# Equus caballus MICOS13 MICOS complex subunit MIC13

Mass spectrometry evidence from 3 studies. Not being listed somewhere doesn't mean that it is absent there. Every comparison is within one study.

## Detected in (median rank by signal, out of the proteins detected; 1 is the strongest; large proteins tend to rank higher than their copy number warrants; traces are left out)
* superficial digital flexor tendon [rank 1800 of 4600 (1 study)]
* deep digital flexor tendon [rank 1700 of 3900 (1 study)]
* common digital extensor tendon [rank 1800 of 3800 (1 study)]
* left atrium [rank 1600 of 2800 (2 studies, 1200 to 2000)]
* left ventricle [rank 1800 of 2700 (1 study)]